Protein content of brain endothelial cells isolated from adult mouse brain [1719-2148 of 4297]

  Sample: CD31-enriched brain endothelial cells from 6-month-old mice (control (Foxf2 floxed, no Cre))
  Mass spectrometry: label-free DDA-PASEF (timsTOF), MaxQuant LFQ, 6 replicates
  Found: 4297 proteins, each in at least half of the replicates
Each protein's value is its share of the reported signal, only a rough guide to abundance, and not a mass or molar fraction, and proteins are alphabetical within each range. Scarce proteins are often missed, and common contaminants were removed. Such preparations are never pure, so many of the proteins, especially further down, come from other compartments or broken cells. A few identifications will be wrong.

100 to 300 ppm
  Aak1 (AP2-associated protein kinase 1)
  Acbd3 (Golgi resident protein GCP60)
  Acp6 (Lysophosphatidic acid phosphatase type 6)
  Adrm1 (Proteasomal ubiquitin receptor ADRM1)
  Adss2 (Adenylosuccinate synthetase isozyme 2)
  Ahsa1 (Activator of 90 kDa heat shock protein ATPase homolog 1)
  Akr1b10 (aldose reductase)
  Anp32e (Acidic leucine-rich nuclear phosphoprotein 32 family member E)
  Apeh (Acylamino-acid-releasing enzyme)
  Apex1 (DNA repair nuclease/redox regulator APEX1)
  Appl1 (DCC-interacting protein 13-alpha)
  Atad1 (Outer mitochondrial transmembrane helix translocase)
  Atic (Bifunctional purine biosynthesis protein ATIC)
  Atp6v1f (V-type proton ATPase subunit F)
  Atp8a1 (Phospholipid-transporting ATPase IA)
  Bcap29 (B-cell receptor-associated protein 29)
  Bin1 (Myc box-dependent-interacting protein 1)
  Blvrb (Flavin reductase (NADPH))
  Brk1 (Protein BRICK1)
  Camp (Cathelicidin antimicrobial peptide)
  Cbr4 (3-oxoacyl-[acyl-carrier-protein] reductase)
  Ccdc90b (Coiled-coil domain-containing protein 90B, mitochondrial)
  Cd59a (CD59A glycoprotein)
  Cd82 (CD82 antigen)
  Cdc42ep1 (Cdc42 effector protein 1)
  Cdc42ep4 (Cdc42 effector protein 4)
  Cdh5 (Cadherin-5)
  Cdkn1b (Cyclin-dependent kinase inhibitor 1B)
  Cept1 (Choline/ethanolaminephosphotransferase 1)
  Chdh (Choline dehydrogenase, mitochondrial)
  Cirbp (Cold-inducible RNA-binding protein)
  Cops5 (COP9 signalosome complex subunit 5)
  Coro1a (Coronin-1A)
  Cox20 (Cytochrome c oxidase assembly protein COX20, mitochondrial)
  Creld2 (Protein disulfide isomerase Creld2)
  Ctbp1 (C-terminal-binding protein 1)
  Dctn4 (Dynactin subunit 4)
  Dnaja3 (DnaJ homolog subfamily A member 3, mitochondrial)
  Dnm3 (Dynamin-3)
  Dpm1 (Dolichol-phosphate mannosyltransferase subunit 1)
  Dysf (Dysferlin)
  Eif4e (Eukaryotic translation initiation factor 4E)
  Eno2 (Gamma-enolase)
  Erap1 (Endoplasmic reticulum aminopeptidase 1)
  Ethe1 (Persulfide dioxygenase ETHE1, mitochondrial)
  Exoc4 (Exocyst complex component 4)
  Fam177a1 (Protein FAM177A1)
  Fam98b (Protein FAM98B)
  Fmo5 (Flavin-containing monooxygenase 5)
  Fnbp1l (Formin-binding protein 1-like)
  G3bp2 (Ras GTPase-activating protein-binding protein 2)
  Gap43 (Neuromodulin)
  Gbp9 (Guanylate-binding protein 9)
  Gdpd1 (Lysophospholipase D GDPD1)
  Ghitm (Growth hormone-inducible transmembrane protein)
  Glb1 (Beta-galactosidase)
  Glrx (Glutaredoxin-1)
  Gns (N-acetylglucosamine-6-sulfatase)
  Golim4 (Golgi integral membrane protein 4)
  Gps1 (COP9 signalosome complex subunit 1)
  Grb2 (Growth factor receptor-bound protein 2)
  Hip1 (Huntingtin-interacting protein 1)
  Hmgn5 (High mobility group nucleosome-binding domain-containing protein 5)
  Hsdl1 (Inactive hydroxysteroid dehydrogenase-like protein 1)
  Huwe1 (E3 ubiquitin-protein ligase HUWE1)
  Ifitm3 (Interferon-induced transmembrane protein 3)
  Igbp1 (Immunoglobulin-binding protein 1)
  Itsn2 (Intersectin-2)
  Jup (Junction plakoglobin)
  Kdsr (3-ketodihydrosphingosine reductase)
  Kyat3 (Kynurenine--oxoglutarate transaminase 3)
  Lama5 (Laminin subunit alpha-5)
  Limch1 (LIM and calponin homology domains-containing protein 1)
  Lims2 (LIM and senescent cell antigen-like-containing domain protein 2)
  Lmf2 (Lipase maturation factor 2)
  Lsm3 (U6 snRNA-associated Sm-like protein LSm3)
  Lztfl1 (Leucine zipper transcription factor-like protein 1)
  Mat2a (S-adenosylmethionine synthase isoform type-2)
  Mob1a/Mob1b (MOB kinase activator 1A)
  Mta1 (Metastasis-associated protein MTA1)
  Naglu (Alpha-N-acetylglucosaminidase)
  Nfs1 (Cysteine desulfurase)
  Nfu1 (NFU1 iron-sulfur cluster scaffold homolog, mitochondrial)
  Niban1 (Protein Niban 1)
  Nit2 (Omega-amidase NIT2)
  Nqo2 (Ribosyldihydronicotinamide dehydrogenase [quinone])
  Nt5c2 (Cytosolic purine 5'-nucleotidase)
  Nucks1 (Nuclear ubiquitous casein and cyclin-dependent kinase substrate 1)
  Nup160 (Nuclear pore complex protein Nup160)
  Nup98 (Nuclear pore complex protein Nup98-Nup96)
  Pank4 (4'-phosphopantetheine phosphatase)
  Pdcd10 (Programmed cell death protein 10)
  Pdcd5 (Programmed cell death protein 5)
  Pdk2 ([Pyruvate dehydrogenase (acetyl-transferring)] kinase isozyme 2, mitochondrial)
  Pi4ka (Phosphatidylinositol 4-kinase alpha)
  Pip4k2c (Phosphatidylinositol 5-phosphate 4-kinase type-2 gamma)
  Plaa (Phospholipase A-2-activating protein)
  Plcb3 (1-phosphatidylinositol 4,5-bisphosphate phosphodiesterase beta-3)
  Ppp1ca (Serine/threonine-protein phosphatase PP1-alpha catalytic subunit)
  Ppp2r2a (Serine/threonine-protein phosphatase 2A 55 kDa regulatory subunit B alpha isoform)
  Preb (Guanine nucleotide-exchange factor SEC12)
  Prom1 (Prominin-1)
  Psmd2 (26S proteasome non-ATPase regulatory subunit 2)
  Ptgs1 (Prostaglandin G/H synthase 1)
  Qrsl1 (Glutamyl-tRNA(Gln) amidotransferase subunit A, mitochondrial)
  Rab11fip5 (Rab11 family-interacting protein 5)
  Rab24 (Ras-related protein Rab-24)
  Rab8b (Ras-related protein Rab-8B)
  Rap1gds1 (Rap1 GTPase-GDP dissociation stimulator 1)
  Rbbp7 (Histone-binding protein RBBP7)
  Rexo2 (Oligoribonuclease, mitochondrial)
  Rheb (GTP-binding protein Rheb)
  Rhob (Rho-related GTP-binding protein RhoB)
  Rock2 (Rho-associated protein kinase 2)
  Rtcb (RNA-splicing ligase RtcB homolog)
  Sar1b (Small COPII coat GTPase SAR1B)
  Sdf2 (Stromal cell-derived factor 2)
  Selenot (Thioredoxin reductase-like selenoprotein T)
  Septin5 (Septin-5)
  Sh3bgrl2 (SH3 domain-binding glutamic acid-rich-like protein 2)
  Sh3gl1 (Endophilin-A2)
  Slc23a2 (Solute carrier family 23 member 2)
  Slc39a12 (Zinc transporter ZIP12)
  Snrpb/Snrpn (Small nuclear ribonucleoprotein-associated protein B)
  Snu13 (NHP2-like protein 1)
  Srrt (Serrate RNA effector molecule homolog)
  Stim2 (Stromal interaction molecule 2)
  Strn3 (Striatin-3)
  Stt3b (Dolichyl-diphosphooligosaccharide--protein glycosyltransferase subunit STT3B)
  Synpo (Synaptopodin)
  Tars1 (Threonine--tRNA ligase 1, cytoplasmic)
  Tbca (Tubulin-specific chaperone A)
  Tex264 (Testis-expressed protein 264 homolog)
  Them4 (Acyl-coenzyme A thioesterase THEM4)
  Thop1 (Thimet oligopeptidase)
  Timm9 (Mitochondrial import inner membrane translocase subunit Tim9)
  Tmem35a (Novel acetylcholine receptor chaperone)
  Tmem65 (Transmembrane protein 65)
  Tollip (Toll-interacting protein)
  Tom1l2 (TOM1-like protein 2)
  Tppp (Tubulin polymerization-promoting protein)
  Tuba1c (Tubulin alpha-1C chain)
  Uba2 (SUMO-activating enzyme subunit 2)
  Ube2i (SUMO-conjugating enzyme UBC9)
  Ufm1 (Ubiquitin-fold modifier 1)
  Ugp2 (UTP--glucose-1-phosphate uridylyltransferase)
  Usp39 (Ubiquitin carboxyl-terminal hydrolase 39)
  Vamp8 (Vesicle-associated membrane protein 8)
  Vasp (Vasodilator-stimulated phosphoprotein)
  Vps26a (Vacuolar protein sorting-associated protein 26A)
  Znf22 (Zinc finger protein 22)

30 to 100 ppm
  Aars1 (Alanine--tRNA ligase, cytoplasmic)
  Abcb10 (ATP-binding cassette sub-family B member 10, mitochondrial)
  Abcb7 (Iron-sulfur clusters transporter ABCB7, mitochondrial)
  Abhd10 (Palmitoyl-protein thioesterase ABHD10, mitochondrial)
  Abhd3 (Phospholipase ABHD3)
  Acat2 (Acetyl-CoA acetyltransferase, cytosolic)
  Acin1 (Apoptotic chromatin condensation inducer in the nucleus)
  Acss3 (Acyl-CoA synthetase short-chain family member 3, mitochondrial)
  Actr10 (Actin-related protein 10)
  Adsl (Adenylosuccinate lyase)
  Agfg1 (Arf-GAP domain and FG repeat-containing protein 1)
  Anln (Anillin)
  Ano10 (Anoctamin-10)
  Anxa1 (Annexin A1)
  Ap3d1 (AP-3 complex subunit delta-1)
  Apip (Methylthioribulose-1-phosphate dehydratase)
  Apoa1 (Apolipoprotein A-I)
  Aprt (Adenine phosphoribosyltransferase)
  Arpp19 (cAMP-regulated phosphoprotein 19)
  Asrgl1 (Isoaspartyl peptidase/L-asparaginase)
  Atl2 (Atlastin-2)
  Atp2c1 (Calcium-transporting ATPase type 2C member 1)
  Blvra (Biliverdin reductase A)
  Bnip1 (Vesicle transport protein SEC20)
  Bri3bp (BRI3-binding protein)
  Bub3 (Mitotic checkpoint protein BUB3)
  Casq2 (Calsequestrin-2)
  Cbx5 (Chromobox protein homolog 5)
  Ccar1 (Cell division cycle and apoptosis regulator protein 1)
  Ccar2 (Cell cycle and apoptosis regulator protein 2)
  Ccny (Cyclin-Y)
  Ccz1 (Vacuolar fusion protein CCZ1 homolog)
  Cd93 (Complement component C1q receptor)
  Cdc5l (Cell division cycle 5-like protein)
  Cdh13 (Cadherin-13)
  Cert1 (Ceramide transfer protein)
  Chid1 (Chitinase domain-containing protein 1)
  Chmp6 (Charged multivesicular body protein 6)
  Chp1 (Calcineurin B homologous protein 1)
  Clec2d (C-type lectin domain family 2 member D)
  Clpb (Mitochondrial disaggregase)
  Clu (Clusterin)
  Commd9 (COMM domain-containing protein 9)
  Cops6 (COP9 signalosome complex subunit 6)
  Cops7a (COP9 signalosome complex subunit 7a)
  Coq9 (Ubiquinone biosynthesis protein COQ9, mitochondrial)
  Coro1c (Coronin-1C)
  Coro2b (Coronin-2B)
  Cp (Ceruloplasmin)
  Cpd (Carboxypeptidase D)
  Cpe (Carboxypeptidase E)
  Cpox (Oxygen-dependent coproporphyrinogen-III oxidase, mitochondrial)
  Cpsf6 (Cleavage and polyadenylation specificity factor subunit 6)
  Crebbp (Histone lysine acetyltransferase CREBBP)
  Ctbp2 (C-terminal-binding protein 2)
  Cul3 (Cullin-3)
  Cuta (Protein CutA)
  Cutc (Copper homeostasis protein cutC homolog)
  Cxadr (Coxsackievirus and adenovirus receptor homolog)
  Dgke (Diacylglycerol kinase epsilon)
  Dhrs7b (Dehydrogenase/reductase SDR family member 7B)
  Diablo (Diablo IAP-binding mitochondrial protein)
  Dkc1 (H/ACA ribonucleoprotein complex subunit DKC1)
  Dnajc10 (DnaJ homolog subfamily C member 10)
  Dnajc11 (DnaJ homolog subfamily C member 11)
  Dnajc16 (DnaJ homolog subfamily C member 16)
  Dock6 (Dedicator of cytokinesis protein 6)
  Dpm3 (Dolichol-phosphate mannosyltransferase subunit 3)
  Dpy30 (Protein dpy-30 homolog)
  Dynlt1 (Dynein light chain Tctex-type 1)
  Efhd2 (EF-hand domain-containing protein D2)
  Eif4ebp2 (Eukaryotic translation initiation factor 4E-binding protein 2)
  Eif4g1 (Eukaryotic translation initiation factor 4 gamma 1)
  Eif5 (Eukaryotic translation initiation factor 5)
  Elovl1 (Very long chain fatty acid elongase 1)
  Eng (Endoglin)
  Enpp4 (Bis(5'-adenosyl)-triphosphatase enpp4)
  Ensa (Alpha-endosulfine)
  Eva1b (Protein eva-1 homolog B)
  Exoc7 (Exocyst complex component 7)
  Fah (Fumarylacetoacetase)
  Faim (Fas apoptotic inhibitory molecule 1)
  FAM120A (Constitutive coactivator of PPAR-gamma-like protein 1)
  Fam210a (Protein FAM210A)
  Fasn (Fatty acid synthase)
  Fbl (rRNA 2'-O-methyltransferase fibrillarin)
  Fcho2 (F-BAR domain only protein 2)
  Fdps (Farnesyl pyrophosphate synthase)
  Fkbp9 (Peptidyl-prolyl cis-trans isomerase FKBP9)
  Fmnl3 (Formin-like protein 3)
  Frmd5 (FERM domain-containing protein 5)
  G6pdx (Glucose-6-phosphate 1-dehydrogenase X)
  Galm (Galactose mutarotase)
  Gbe1 (1,4-alpha-glucan-branching enzyme)
  Gbp7 (Guanylate-binding protein 7)
  Gfap (Glial fibrillary acidic protein)
  Gldc (Glycine dehydrogenase (decarboxylating), mitochondrial)
  Gmppb (Mannose-1-phosphate guanylyltransferase catalytic subunit beta)
  Gmps (GMP synthase [glutamine-hydrolyzing])
  Gnb4 (Guanine nucleotide-binding protein subunit beta-4)
  Gnpda2 (Glucosamine-6-phosphate deaminase 2)
  Gpd1l (Glycerol-3-phosphate dehydrogenase 1-like protein)
  Gstt1 (Glutathione S-transferase theta-1)
  Gtf2i (General transcription factor II-I)
  Gyg1 (Glycogenin-1)
  Hagh (Hydroxyacylglutathione hydrolase, mitochondrial)
  Hcfc1 (Host cell factor 1)
  Hdac1 (Histone deacetylase 1)
  Hdgfl2 (Hepatoma-derived growth factor-related protein 2)
  Hexa (Beta-hexosaminidase subunit alpha)
  Hnrnpdl (Heterogeneous nuclear ribonucleoprotein D-like)
  Hnrnph3 (Heterogeneous nuclear ribonucleoprotein H3)
  Hsd11b1 (11-beta-hydroxysteroid dehydrogenase 1)
  Igf2r (Cation-independent mannose-6-phosphate receptor)
  Igtp (Immunity-related GTPase family M protein 3)
  Ipo5 (Importin-5)
  Ipo7 (Importin-7)
  Ist1 (IST1 homolog)
  Itga2b (Integrin alpha-IIb)
  Itgav (Integrin alpha-V)
  Itm2a (Integral membrane protein 2A)
  Jam2 (Junctional adhesion molecule B)
  Jpt2 (Jupiter microtubule associated homolog 2)
  Kank3 (KN motif and ankyrin repeat domain-containing protein 3)
  Lactb2 (Endoribonuclease LACTB2)
  Lamtor1 (Ragulator complex protein LAMTOR1)
  Lamtor2 (Ragulator complex protein LAMTOR2)
  Lamtor3 (Ragulator complex protein LAMTOR3)
  Lamtor5 (Ragulator complex protein LAMTOR5)
  Lancl2 (LanC-like protein 2)
  Lcp1 (Plastin-2)
  Lnpep (Leucyl-cystinyl aminopeptidase)
  Lpcat2 (Lysophosphatidylcholine acyltransferase 2)
  Lrrc57 (Leucine-rich repeat-containing protein 57)
  Lsm6 (U6 snRNA-associated Sm-like protein LSm6)
  Lsr (Lipolysis-stimulated lipoprotein receptor)
  Lxn (Latexin)
  Man2b1 (Lysosomal alpha-mannosidase)
  Mapre2 (Microtubule-associated protein RP/EB family member 2)
  Mcfd2 (Multiple coagulation factor deficiency protein 2 homolog)
  Mfsd2a (Sodium-dependent lysophosphatidylcholine symporter 1)
  Mix23 (Protein MIX23)
  Mmgt1 (ER membrane protein complex subunit 5)
  Mogs (Mannosyl-oligosaccharide glucosidase)
  Mospd2 (Motile sperm domain-containing protein 2)
  Mpp1 (55 kDa erythrocyte membrane protein)
  Mpp7 (MAGUK p55 subfamily member 7)
  Mrrf (Ribosome-recycling factor, mitochondrial)
  Msrb2 (Methionine-R-sulfoxide reductase B2, mitochondrial)
  Mtor (Serine/threonine-protein kinase mTOR)
  Naaa (N-acylethanolamine-hydrolyzing acid amidase)
  Nasp (Nuclear autoantigenic sperm protein)
  Necap2 (Adaptin ear-binding coat-associated protein 2)
  Nedd4 (E3 ubiquitin-protein ligase NEDD4)
  Nipsnap3b (Protein NipSnap homolog 3B)
  Nolc1 (Nucleolar and coiled-body phosphoprotein 1)
  Npepl1 (Probable aminopeptidase NPEPL1)
  Nploc4 (Nuclear protein localization protein 4 homolog)
  Nrip2 (Nuclear receptor-interacting protein 2)
  Nrm (Nurim)
  Nsdhl (Sterol-4-alpha-carboxylate 3-dehydrogenase, decarboxylating)
  Nt5c3b (7-methylguanosine phosphate-specific 5'-nucleotidase)
  Nubpl (Iron-sulfur cluster transfer protein NUBPL)
  Nup155 (Nuclear pore complex protein Nup155)
  Ola1 (Obg-like ATPase 1)
  Opa3 (Optic atrophy 3 protein homolog)
  Oplah (5-oxoprolinase)
  Osbpl8 (Oxysterol-binding protein-related protein 8)
  P4ha1 (Prolyl 4-hydroxylase subunit alpha-1)
  Pabpn1 (Polyadenylate-binding protein 2)
  Pcbd2 (Pterin-4-alpha-carbinolamine dehydratase 2)
  Pcnp (PEST proteolytic signal-containing nuclear protein)
  Pcp4 (Calmodulin regulator protein PCP4)
  Pdlim1 (PDZ and LIM domain protein 1)
  Pdlim3 (PDZ and LIM domain protein 3)
  Pex14 (Peroxisomal membrane protein PEX14)
  Pfas (Phosphoribosylformylglycinamidine synthase)
  Phf5a (PHD finger-like domain-containing protein 5A)
  Pigs (GPI-anchor transamidase component PIGS)
  Pkp4 (Plakophilin-4)
  Plbd2 (Putative phospholipase B-like 2)
  Plcg1 (1-phosphatidylinositol 4,5-bisphosphate phosphodiesterase gamma-1)
  Pltp (Phospholipid transfer protein)
  Pmpca (Mitochondrial-processing peptidase subunit alpha)
  Pnpla8 (Calcium-independent phospholipase A2-gamma)
  Ppfibp1 (Liprin-beta-1)
  Ppm1a (Protein phosphatase 1A)
  Ppm1g (Protein phosphatase 1G)
  Ppox (Protoporphyrinogen oxidase)
  Ppp1r12b (Protein phosphatase 1 regulatory subunit 12B)
  Prkacb (cAMP-dependent protein kinase catalytic subunit beta)
  Prpf40a (Pre-mRNA-processing factor 40 homolog A)
  Prpf6 (Pre-mRNA-processing factor 6)
  Psmd14 (26S proteasome non-ATPase regulatory subunit 14)
  Psmd9 (26S proteasome non-ATPase regulatory subunit 9)
  Ptdss1 (Phosphatidylserine synthase 1)
  Ptgis (Prostacyclin synthase)
  Q8VE95 (UPF0598 protein C8orf82 homolog)
  Q91V76 (Ester hydrolase C11orf54 homolog)
  Rab11fip1 (Rab11 family-interacting protein 1)
  Rbm39 (RNA-binding protein 39)
  Rbmxl1 (RNA binding motif protein, X-linked-like-1)
  Rdh14 (Retinol dehydrogenase 14)
  Relch (RAB11-binding protein RELCH)
  Rhot2 (Mitochondrial Rho GTPase 2)
  Ripor1 (Rho family-interacting cell polarization regulator 1)
  Rnaset2b/Rnaset2a (Ribonuclease T2-B)
  Rps27l (Small ribosomal subunit protein eS27-like)
  S1pr1 (Sphingosine 1-phosphate receptor 1)
  Sardh (Sarcosine dehydrogenase, mitochondrial)
  Sars1 (Serine--tRNA ligase, cytoplasmic)
  Sart1 (U4/U6.U5 tri-snRNP-associated protein 1)
  Scamp3 (Secretory carrier-associated membrane protein 3)
  Sec23ip (SEC23-interacting protein)
  Sec63 (Translocation protein SEC63 homolog)
  Sel1l (Protein sel-1 homolog 1)
  Sf3a2 (Splicing factor 3A subunit 2)
  Sh3glb1 (Endophilin-B1)
  Sirt5 (NAD-dependent protein deacylase sirtuin-5, mitochondrial)
  Slc16a8 (Monocarboxylate transporter 3)
  Slc20a2 (Sodium-dependent phosphate transporter 2)
  Slc22a8 (Organic anion transporter 3)
  Slc30a7 (Zinc transporter 7)
  Slc39a10 (Zinc transporter ZIP10)
  Slco1a6 (Solute carrier organic anion transporter family member 1A6)
  Smap1 (Stromal membrane-associated protein 1)
  Smap2 (Stromal membrane-associated protein 2)
  Smarcc2 (SWI/SNF complex subunit SMARCC2)
  Smpd2 (Sphingomyelin phosphodiesterase 2)
  Snf8 (Vacuolar-sorting protein SNF8)
  Sntb2 (Beta-2-syntrophin)
  Snx3 (Sorting nexin-3)
  Snx9 (Sorting nexin-9)
  Spcs3 (Signal peptidase complex subunit 3)
  Sptlc1 (Serine palmitoyltransferase 1)
  Sptlc2 (Serine palmitoyltransferase 2)
  Srp14 (Signal recognition particle 14 kDa protein)
  Srp68 (Signal recognition particle subunit SRP68)
  Srrm1 (Serine/arginine repetitive matrix protein 1)
  Srsf10 (Serine/arginine-rich splicing factor 10)
  Ssbp1 (Single-stranded DNA-binding protein, mitochondrial)
  St3gal6 (Type 2 lactosamine alpha-2,3-sialyltransferase)
  Stam2 (Signal transducing adapter molecule 2)
  Sting1 (Stimulator of interferon genes protein)
  Stx4 (Syntaxin-4)
  Stx6 (Syntaxin-6)
  Supt5h (Transcription elongation factor SPT5)
  Surf1 (Surfeit locus protein 1)
  Syap1 (Synapse-associated protein 1)
  Syngr1 (Synaptogyrin-1)
  Tapbp (Tapasin)
  Tbcb (Tubulin-folding cofactor B)
  Tcirg1 (V-type proton ATPase subunit a)
  Tek (Angiopoietin-1 receptor)
  Timm10 (Mitochondrial import inner membrane translocase subunit Tim10)
  Timm23 (Mitochondrial import inner membrane translocase subunit Tim23)
  Timm8b (Mitochondrial import inner membrane translocase subunit Tim8 B)
  Tiprl (TIP41-like protein)
  Tmem214 (Transmembrane protein 214)
  Tns2 (Tensin-2)
  Tpd52l1 (Tumor protein D53)
  Trappc12 (Trafficking protein particle complex subunit 12)
  Tspan5 (Tetraspanin-5)
  Tspan9 (Tetraspanin-9)
  Tubb1 (Tubulin beta-1 chain)
  Uba3 (NEDD8-activating enzyme E1 catalytic subunit)
  Uba5 (Ubiquitin-like modifier-activating enzyme 5)
  Ubap2l (Ubiquitin-associated protein 2-like)
  Ube2m (NEDD8-conjugating enzyme Ubc12)
  Ubxn1 (UBX domain-containing protein 1)
  Upf1 (Regulator of nonsense transcripts 1)
  Urod (Uroporphyrinogen decarboxylase)
  Vti1b (Vesicle transport through interaction with t-SNAREs homolog 1B)
  Vwa8 (von Willebrand factor A domain-containing protein 8)
  Wbp11 (WW domain-binding protein 11)
  Xpnpep1 (Xaa-Pro aminopeptidase 1)
  Xpnpep3 (Xaa-Pro aminopeptidase 3)
  Yars1 (Tyrosine--tRNA ligase, cytoplasmic)
  Ybx3 (Y-box-binding protein 3)